PYCR3 – Pyrroline-5-carboxylate reductase 3 in Homo sapiens (entries 1 to 296 of 593)

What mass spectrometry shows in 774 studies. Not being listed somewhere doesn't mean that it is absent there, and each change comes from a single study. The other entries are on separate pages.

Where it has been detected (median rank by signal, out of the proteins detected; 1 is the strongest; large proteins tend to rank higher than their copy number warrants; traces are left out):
  blood [rank 260 of 3400 (1 study)]
  jejunal enteroids [rank 650 of 6700 (1 study)]
  KURAMOCHI cells [rank 630 of 5100 (1 study)]
  myotubes [rank 760 of 4800 (1 study)]
  LNCaP cells [rank 850 of 6000 (7 studies, 620 to 1300)]
  middle temporal gyrus [rank 660 of 3200 (1 study)]
  NCI-H660 cells [rank 1300 of 9500 (1 study)]
  sensorimotor cortex [rank 790 of 3200 (1 study)]
  articular chondrocytes [rank 1200 of 7200 (1 study)]
  D283 Med cells [rank 1500 of 9600 (1 study)]
  LNCaP AI cells [rank 1300 of 6700 (1 study)]
  red blood cells [rank 470 of 880 (2 studies, 420 to 520)]
  prostate cancer cells [rank 1300 of 7100 (3 studies, 1000 to 1700)]
  OPM-2 cells [rank 1500 of 8100 (1 study)]
  1321N1 cells [rank 1700 of 11000 (1 study)]
  LP-1 cells [rank 1500 of 8100 (1 study)]
  LS174T cells [rank 1200 of 4700 (2 studies, 840 to 1500)]
  KMS-34 cells [rank 1200 of 4700 (1 study)]
  intervertebral disc [rank 650 of 1400 (1 study)]
  adrenal gland [rank 1400 of 6300 (1 study)]
  telencephalic organoids [rank 1400 of 5900 (1 study)]
  LS180 cells [rank 1900 of 11000 (1 study)]
  HEK293T cells (Homo sapiens with Human immunodeficiency virus 1) [rank 540 of 880 (1 study)]
  sperm [rank 1200 of 4000 (7 studies, 1100 to 1400)]
  NCI-H1650 cells [rank 1100 of 3300 (1 study)]
  A549 cells (Homo sapiens with Influenza B virus) [rank 1400 of 5300 (1 study)]
  OVSAHO cells [rank 1300 of 5000 (1 study)]
  H441 cells [rank 1700 of 7600 (3 studies, 1500 to 1800)]
  HEK293A cells [rank 1300 of 4400 (1 study)]
  MD55A3 cells [rank 1800 of 7700 (1 study)]
  KG-1 cells [rank 1600 of 6000 (1 study)]
  choroid plexus organoids [rank 1600 of 6300 (1 study)]
  B-ALL cells [rank 870 of 1800 (1 study)]
  OE33 cells [rank 1400 of 4600 (2 studies, 1000 to 1700)]
  MV4-11 cells [rank 1700 of 6700 (5 studies, 960 to 2000)]
  prostate cancer organoids [rank 1700 of 7100 (1 study)]
  ES-2 cells [rank 1400 of 4800 (1 study)]
  pancreatic ductal adenocarcinoma xenograft (Homo sapiens with Mus musculus) [rank 1100 of 2800 (1 study)]
  QBI-293 cells [rank 1800 of 7000 (1 study)]
  KM12SM cells [rank 1700 of 6700 (1 study)]
  NCI-H292 cells [rank 1700 of 6000 (1 study)]
  LGG275 astrocytoma cells [rank 1600 of 5300 (1 study)]
  UPMM2 cells [rank 1200 of 3000 (1 study)]
  semen [rank 930 of 1800 (1 study)]
  imBMEP-A cells [rank 1300 of 3500 (1 study)]
  HCC1937 cells [rank 1400 of 4100 (1 study)]
  UPMM3 cells [rank 1300 of 3200 (1 study)]
  EBC-1 cells [rank 1900 of 7100 (1 study)]
  MCF7 and T47D cells [rank 1900 of 7400 (1 study)]
  breast tumor [rank 1500 of 4400 (6 studies, 920 to 2800)]
  HCCLM3 cells [rank 1700 of 5800 (1 study)]
  jejunal mucosa [rank 1800 of 6400 (1 study)]
  PC-3 cells [rank 1800 of 6400 (9 studies, middle half 1700 to 1900)]
  BLM cells [rank 2000 of 7700 (1 study)]
  MCF7-TR cells [rank 1300 of 3100 (1 study)]
  HPAF-II cells [rank 1400 of 3400 (2 studies, 780 to 1900)]
  low-grade serous ovarian carcinoma cell lines [rank 1700 of 5500 (1 study)]
  MCF-7 cells [rank 1700 of 5000 (27 studies, middle half 1500 to 2000)]
  NIH:OVCAR-3 cells [rank 1700 of 4900 (1 study)]
  IMR-90 cells [rank 2100 of 7500 (1 study)]
  MDA-MB-415 cells [rank 1500 of 4000 (1 study)]
  skin tumor [rank 1900 of 6500 (1 study)]
  brain organoids (Homo sapiens with Oropouche virus) [rank 1800 of 5200 (1 study)]
  CA1 region of hippocampus [rank 1800 of 5300 (1 study)]
  SK-OV-3 cells [rank 1700 of 4800 (3 studies, 1400 to 2200)]
  BT-474 cells [rank 1900 of 6100 (3 studies, 1500 to 3700)]
  U2OS cells [rank 1900 of 5900 (14 studies, middle half 1600 to 2400)]
  chronic lymphocytic leukemia cells [rank 1500 of 3800 (3 studies, 1300 to 1700)]
  MFM223 and MDA-MB-231 cells [rank 2100 of 6900 (1 study)]
  SK-MEL-28 cells [rank 2600 of 11000 (1 study)]
  SCC13 cells [rank 1700 of 4400 (1 study)]
  glioblastoma cells [rank 2200 of 7200 (3 studies, 920 to 3300)]
  IGROV1 cells [rank 1800 of 5200 (1 study)]
  PL45 cells [rank 1300 of 2500 (1 study)]
  HEK293T cells (Homo sapiens with Severe acute respiratory syndrome coronavirus 2) [rank 1900 of 5200 (1 study)]
  MOLM-13 cells [rank 1800 of 4800 (4 studies, 730 to 2200)]
  JJN-3 cells [rank 2400 of 8400 (1 study)]
  intrahepatic cholangiocarcinoma cell lines [rank 1300 of 2700 (1 study)]
  pancreatic cancer cell lines [rank 1500 of 3500 (1 study)]
  entorhinal cortex [rank 1800 of 4800 (1 study)]
  ABC-1 cells [rank 1500 of 3300 (1 study)]
  A431 cells [rank 2300 of 7900 (3 studies, 1900 to 2400)]
  WM239A cells [rank 2200 of 7200 (1 study)]
  Hs 766T cells [rank 1400 of 2700 (1 study)]
  EGI-1 cells [rank 2000 of 5800 (1 study)]
  3D bone model [rank 1500 of 3300 (1 study)]
  RERF-LC-KJ cells [rank 1500 of 3300 (1 study)]
  kidney [rank 2000 of 5400 (2 studies, 1800 to 2100)]
  DU145 cells [rank 2100 of 6200 (2 studies, 2000 to 2200)]
  UM-UC-3 cells [rank 1700 of 4100 (2 studies, 1500 to 2000)]
  CaOV3 cells [rank 1900 of 5000 (1 study)]
  synovial fibroblasts [rank 2100 of 6000 (1 study)]
  Caki-1 cells [rank 1400 of 2800 (2 studies, 1300 to 1600)]
  ERα-CALUX cells [rank 1900 of 4700 (1 study)]
  HUVEC-CS cells [rank 2100 of 5900 (1 study)]
  OCI-Ly1 cells [rank 2400 of 7900 (1 study)]
  NUGC cells [rank 1300 of 2200 (1 study)]
  UPMD2 cells [rank 1500 of 3200 (1 study)]
  Merkel cell carcinoma xenograft tumor (Homo sapiens with Mus musculus) [rank 2800 of 11000 (1 study)]
  hippocampus [rank 1900 of 4800 (3 studies, 1500 to 2000)]
  HEK293T cells [rank 2100 of 5500 (38 studies, middle half 1600 to 2400)]
  cartilage chondrocytes [rank 1500 of 3100 (1 study)]
  bone marrow mesenchymal stromal cells [rank 2100 of 5800 (1 study)]
  SW1463 cells [rank 2600 of 8600 (1 study)]
  double-positive cells [rank 2100 of 5800 (1 study)]
  ovarian tumor [rank 2400 of 7300 (3 studies, 1300 to 2400)]
  Flp-In 293 cells [rank 2400 of 7700 (1 study)]
  U-87 MG cells [rank 2500 of 7900 (2 studies, 2100 to 2900)]
  SiHa cells (Homo sapiens with Human papillomavirus type 16) [rank 1800 of 3900 (1 study)]
  Calu-3 cells (Homo sapiens with Severe acute respiratory syndrome coronavirus 2) [rank 2400 of 7400 (4 studies, 1600 to 4200)]
  OCI-AML2 cells [rank 2200 of 6100 (1 study)]
  lentoid bodies [rank 2600 of 8700 (1 study)]
  TT cells [rank 2500 of 8100 (1 study)]
  ACHN cells [rank 1700 of 3400 (1 study)]
  medulloblastoma tumor [rank 2600 of 8300 (1 study)]
  T24 cells [rank 1900 of 4400 (4 studies, 1600 to 3700)]
  NCI-H2030 cells [rank 2100 of 5600 (2 studies, 1500 to 2800)]
  pancreas [rank 2300 of 6200 (3 studies, 1700 to 3600)]
  NCI-H1975 cells [rank 2600 of 7900 (1 study)]
  AsPC-1 cells [rank 2100 of 5300 (2 studies, 1800 to 2400)]
  synovial membrane [rank 2400 of 7000 (1 study)]
  LS1034 cells [rank 2600 of 7900 (1 study)]
  Capan-2 cells [rank 1800 of 3700 (2 studies, 1700 to 1800)]
  OVCAR-8 cells [rank 2300 of 6000 (3 studies, 1500 to 4000)]
  AMO-1 cells [rank 1500 of 2600 (1 study)]
  A431/CCKBR cells [rank 1700 of 3500 (1 study)]
  HaCaT cells [rank 2200 of 5800 (5 studies, 1500 to 3000)]
  perirhinal cortex [rank 2000 of 4900 (1 study)]
  HBEC3-KT cells [rank 2000 of 4600 (1 study)]
  teratoma [rank 1700 of 3400 (1 study)]
  Panc 10.05 cells [rank 2200 of 5500 (1 study)]
  neurons [rank 2200 of 5800 (1 study)]
  pheochromocytoma cells [rank 1800 of 3600 (1 study)]
  PANC-1 and stellate cell co-culture [rank 1400 of 2200 (1 study)]
  LM2 cells [rank 2500 of 7400 (1 study)]
  MM.1S cells [rank 2300 of 5900 (7 studies, 1600 to 4400)]
  A375 cells [rank 2300 of 6200 (10 studies, middle half 2000 to 3200)]
  A549 cells [rank 2400 of 6500 (23 studies, middle half 2000 to 3200)]
  RS4;11 cells [rank 2300 of 5800 (1 study)]
  HT-29 cells [rank 2600 of 7500 (5 studies, 1300 to 5000)]
  VCaP cells [rank 2400 of 6300 (2 studies, 2100 to 2600)]
  RKO cells [rank 2300 of 5900 (7 studies, 1300 to 4200)]
  A2780 cells [rank 2600 of 7300 (3 studies, 1900 to 3400)]
  RD cells [rank 2600 of 7700 (2 studies, 2300 to 3000)]
  patient-derived tumoroids [rank 2400 of 6600 (1 study)]
  hTERT RPE-1 cells [rank 2500 of 7100 (3 studies, 2000 to 3500)]
  A549-ACE2 cells (Homo sapiens with Severe acute respiratory syndrome-related coronavirus) [rank 2300 of 5700 (1 study)]
  DLD-1 cells [rank 2000 of 4200 (8 studies, middle half 1700 to 2100)]
  bladder cancer cell lines [rank 2100 of 4900 (1 study)]
  Ewing sarcoma cells [rank 2600 of 7300 (1 study)]
  ECRF24 cells [rank 1700 of 3300 (1 study)]
  fibroblasts [rank 2100 of 4700 (3 studies, 1700 to 4000)]
  Caki-2 cells [rank 1700 of 3300 (1 study)]
  BJ-5ta cells [rank 2400 of 6400 (1 study)]
  SaOS-2 cells [rank 2200 of 5400 (2 studies, 2000 to 2500)]
  lung [rank 2600 of 7300 (4 studies, 1600 to 3900)]
  A549-ACE2 cells [rank 2300 of 5400 (2 studies, 2100 to 2400)]
  liver sinusoidal endothelial cells [rank 2500 of 6800 (1 study)]
  SUIT-2 cells [rank 1500 of 2500 (1 study)]
  hepatocytes [rank 2000 of 4100 (5 studies, 1700 to 2500)]
  OCI-AML3 cells [rank 2200 of 5100 (2 studies, 1800 to 2500)]
  Caco-2 cells [rank 2400 of 6000 (4 studies, 1500 to 4400)]
  MEG-01 cells [rank 2600 of 7300 (2 studies, 2600 to 2700)]
  92-1 cells [rank 1700 of 2900 (1 study)]
  A549 cells (Homo sapiens with Severe acute respiratory syndrome coronavirus 2) [rank 2000 of 4100 (4 studies, 1600 to 2600)]
  KM12C cells [rank 2600 of 6800 (1 study)]
  gingival fibroblasts (Homo sapiens with Human alphaherpesvirus 1) [rank 2200 of 5200 (1 study)]
  T47D cells [rank 2200 of 5200 (6 studies, 1400 to 2900)]
  Expi293F cells [rank 1800 of 3400 (1 study)]
  A549 cells (Homo sapiens with Human adenovirus C serotype 5) [rank 2400 of 5600 (1 study)]
  ovarian carcinoma [rank 2100 of 4400 (1 study)]
  hepatic stellate cells [rank 2500 of 6400 (1 study)]
  Ramos cells [rank 2400 of 5500 (4 studies, 1800 to 2600)]
  SK-N-BE(2)-C cells [rank 2200 of 4700 (1 study)]
  Jurkat cells [rank 2600 of 6500 (13 studies, middle half 2100 to 3500)]
  A549 cells (Homo sapiens with Influenza A virus) [rank 2700 of 7100 (4 studies, 1600 to 5100)]
  MO3.13 cells [rank 1600 of 2400 (2 studies, 950 to 2200)]
  HEK293 Flp-In cells [rank 2900 of 8400 (1 study)]
  cancer cell lines [rank 2700 of 6900 (2 studies, 1200 to 4100)]
  primary hepatocytes [rank 2400 of 5400 (2 studies, 2200 to 2500)]
  OVCAR-3 cells [rank 3000 of 8700 (2 studies, 2200 to 3800)]
  A549-ACE2 cells (Homo sapiens with Severe acute respiratory syndrome coronavirus 2) [rank 2400 of 5400 (2 studies)]
  BT-20 cells [rank 2500 of 6000 (2 studies, 1300 to 3700)]
  RPMI-8226 cells [rank 2500 of 6200 (2 studies, 1800 to 3300)]
  sonicate fluid [rank 1700 of 2700 (1 study)]
  KYSE-270 cells [rank 2900 of 8300 (1 study)]
  medulloblastoma [rank 2800 of 7700 (2 studies, 2500 to 3100)]
  small airway [rank 1700 of 2600 (1 study)]
  Ewing sarcoma xenograft tumors (Homo sapiens with Mus musculus) [rank 2400 of 5600 (1 study)]
  SW1990 cells [rank 2700 of 7000 (1 study)]
  kidney cortex [rank 2600 of 6200 (1 study)]
  SKOV3-IP1 cells [rank 2600 of 6300 (1 study)]
  THP-1 cells [rank 2500 of 5900 (9 studies, middle half 1700 to 3200)]
  KG-1a cells [rank 2500 of 6000 (1 study)]
  mobilized peripheral blood CD34+ cells [rank 3000 of 8300 (1 study)]
  ME-1 cells [rank 2500 of 5800 (1 study)]
  coronary artery smooth muscle cells [rank 1900 of 3400 (1 study)]
  Huh7 cells [rank 2900 of 7900 (6 studies, 2200 to 5100)]
  MDA-MB-231 cells [rank 2300 of 5000 (26 studies, middle half 1800 to 3300)]
  bone marrow plasma cells [rank 2300 of 4900 (2 studies, 2300 to 2400)]
  VL-17A cells [rank 2600 of 6100 (1 study)]
  HEK293 cells [rank 2700 of 6400 (37 studies, middle half 2200 to 3600)]
  THP-1 cells (Homo sapiens with Semliki Forest virus) [rank 2400 of 4900 (1 study)]
  JHOC-5 cells [rank 2800 of 6900 (2 studies, 1500 to 4000)]
  mammary xenograft tumor (Homo sapiens with Mus musculus) [rank 3000 of 8100 (1 study)]
  A-498 cells [rank 2500 of 5300 (2 studies, 1800 to 3100)]
  GSC456 glioblastoma stem cells [rank 2800 of 7000 (1 study)]
  melanoma [rank 2900 of 7300 (3 studies, 2500 to 3700)]
  SIG-M5 cells [rank 2600 of 5800 (1 study)]
  lung tumor [rank 2600 of 5700 (4 studies, 2100 to 3700)]
  colon organoids [rank 2400 of 4800 (2 studies, 1200 to 3600)]
  SUM159PT cells [rank 2500 of 5500 (3 studies, 1800 to 3100)]
  bronchoalveolar lavage fluid [rank 2300 of 4600 (1 study)]
  honeycomb cyst airway [rank 2000 of 3500 (1 study)]
  tumor pericytes [rank 2600 of 5600 (1 study)]
  skin organoid epidermis [rank 2900 of 7100 (1 study)]
  HCT116 cells [rank 2700 of 6300 (17 studies, middle half 2600 to 3600)]
  pancreatic stroma [rank 2500 of 5300 (1 study)]
  PSN1 cells [rank 3300 of 8900 (1 study)]
  SK-MEL-2 cells [rank 2800 of 6600 (1 study)]
  A1847 cells [rank 2300 of 4400 (1 study)]
  differentiated neurons [rank 2000 of 3200 (1 study)]
  RPE1 cells [rank 2200 of 3800 (4 studies, 1300 to 2300)]
  skin fibroblasts [rank 2400 of 4500 (5 studies, 1600 to 2800)]
  SK-MEL-147 cells [rank 3200 of 8000 (1 study)]
  cultured breast cell line [rank 3000 of 6900 (1 study)]
  MCF10A cells [rank 3000 of 7400 (3 studies, 2400 to 3400)]
  skeletal muscle myotubes [rank 2000 of 3300 (1 study)]
  SKM-1 cells [rank 2800 of 6000 (1 study)]
  OECM-1 cells [rank 2900 of 6700 (1 study)]
  THP-1 cells (Homo sapiens with Mycobacterium marinum) [rank 2000 of 3100 (1 study)]
  H460 cells [rank 2900 of 6500 (1 study)]
  cardiac organoids [rank 2900 of 6600 (1 study)]
  nasal epithelium ALI culture (Homo sapiens with Severe acute respiratory syndrome coronavirus 2) [rank 2400 of 4300 (1 study)]
  olfactory bulb [rank 1900 of 2700 (1 study)]
  SD-1 cells [rank 2700 of 5700 (1 study)]
  exocrine pancreas parenchyma [rank 2800 of 5900 (1 study)]
  HaCaT cells (Homo sapiens with Human alphaherpesvirus 1) [rank 2700 of 5800 (1 study)]
  cultured cancer cells [rank 3300 of 8300 (1 study)]
  differentiated neural progenitor cells [rank 2800 of 5900 (1 study)]
  NB1 cells [rank 3300 of 8300 (2 studies, 3100 to 3500)]
  OCI-AML5 cells [rank 2800 of 5900 (1 study)]
  HPAC cells [rank 2800 of 6100 (1 study)]
  T cells [rank 2400 of 4400 (1 study)]
  craniopharyngioma [rank 2200 of 3600 (1 study)]
  iPSC-derived macrophages [rank 3500 of 9100 (1 study)]
  nasal epithelium ALI culture [rank 2400 of 4300 (1 study)]
  pancreatic cancer cells [rank 3100 of 7000 (2 studies, 2400 to 3700)]
  tear fluid [rank 2000 of 2900 (2 studies, 1700 to 2300)]
  H1792 cells [rank 2000 of 2900 (1 study)]
  Calu-3 cells [rank 3200 of 7400 (2 studies, 1700 to 4600)]
  frontal cortex [rank 2600 of 5100 (2 studies, 2000 to 3300)]
  AML cells [rank 2800 of 5700 (3 studies, 2100 to 3600)]
  PNT1A cells [rank 2700 of 5300 (1 study)]
  thoracic aorta [rank 3100 of 6800 (1 study)]
  HK-2 cells (Homo sapiens with Severe acute respiratory syndrome coronavirus 2) [rank 2400 of 4300 (1 study)]
  SK-BR-3 cells [rank 2800 of 5600 (3 studies, 1500 to 3900)]
  HFFF-TERT fibroblasts (Homo sapiens with human cytomegalovirus) [rank 3200 of 7300 (1 study)]
  LM3 cells [rank 2700 of 5300 (1 study)]
  Panc-1 cells [rank 2900 of 6200 (6 studies, 1300 to 3400)]
  adipocytes [rank 2100 of 3000 (1 study)]
  cervical squamous cell carcinoma cells [rank 3000 of 6300 (1 study)]
  EA.hy926 cells [rank 3300 of 7900 (2 studies, 1700 to 4900)]
  HFF-1 cells [rank 2700 of 5400 (3 studies, 2200 to 3500)]
  cerebral organoids [rank 3100 of 6800 (5 studies, 2100 to 4100)]
  Huh7 xenograft tumor (Homo sapiens with Mus musculus) [rank 2500 of 4400 (1 study)]
  olfactory neuroepithelial cells [rank 2000 of 2900 (1 study)]
  cultured adipocytes [rank 2900 of 6000 (1 study)]
  transplanted colon organoids [rank 3100 of 6700 (1 study)]
  N/TERT keratinocytes [rank 2600 of 4700 (1 study)]
  iPSC-derived astrocytes [rank 3200 of 6900 (2 studies, 1900 to 4500)]
  white matter [rank 2300 of 3600 (3 studies, 1500 to 2700)]
  iPSC-derived retinal pigment epithelium [rank 3300 of 7600 (1 study)]
  HCT-15 cells [rank 2900 of 5900 (2 studies, 2300 to 3600)]
  LPS141 cells [rank 3100 of 6600 (1 study)]
  gastric cancer cell lines [rank 3300 of 7500 (1 study)]
  cholangiocytes [rank 3300 of 7500 (1 study)]
  hematopoietic stem cells [rank 2200 of 3500 (1 study)]
  jejunal enterocytes [rank 3000 of 6200 (1 study)]
  neural stem cells [rank 3500 of 8400 (2 studies, 3300 to 3700)]
  liver [rank 2700 of 4800 (14 studies, middle half 2300 to 3000)]
  colorectal cancer organoids [rank 3100 of 6300 (2 studies, 2100 to 4000)]
  iPSC-derived dopaminergic neurons [rank 3600 of 8800 (1 study)]
  bronchial epithelial cells (Homo sapiens with Severe acute respiratory syndrome coronavirus 2) [rank 2800 of 5400 (1 study)]
  MelJuSo cells [rank 3200 of 6700 (1 study)]
  A673 cells [rank 3000 of 5900 (2 studies, 2400 to 3600)]
  leukemic stem/progenitor cells [rank 3500 of 7800 (1 study)]
  hepatocyte spheroids [rank 2200 of 3200 (1 study)]
  tumor [rank 3100 of 6200 (1 study)]
  SW48 cells [rank 2300 of 3400 (1 study)]
  MDA-MB-468 cells [rank 4100 of 11000 (1 study)]
  OV81.2 cells [rank 3300 of 7200 (1 study)]
  colon [rank 2700 of 4800 (3 studies, 2700 to 3900)]
  liver endothelial cells [rank 3600 of 8400 (1 study)]
  AC16 cells [rank 3200 of 6500 (2 studies, 3100 to 3200)]
  aortic endothelial cells [rank 3700 of 8600 (1 study)]